== LOC100817394, Eukaryotic translation initiation factor 3 subunit B in Glycine max [I1KJQ5] ==

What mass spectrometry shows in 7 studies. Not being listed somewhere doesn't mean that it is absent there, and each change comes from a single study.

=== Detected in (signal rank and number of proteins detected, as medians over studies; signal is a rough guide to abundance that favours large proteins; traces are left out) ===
- radicle  no. 650 of 3100 (1 study)
- miso (microbial community with Glycine max)  no. 460 of 1200 (1 study)
- tofu  no. 520 of 1300 (1 study)
- alternative protein food  no. 1100 of 4300 (1 study)
- seed  no. 1300 of 3500 (1 study)
- leaf  no. 1100 of 1900 (3 studies, 700 to 1700)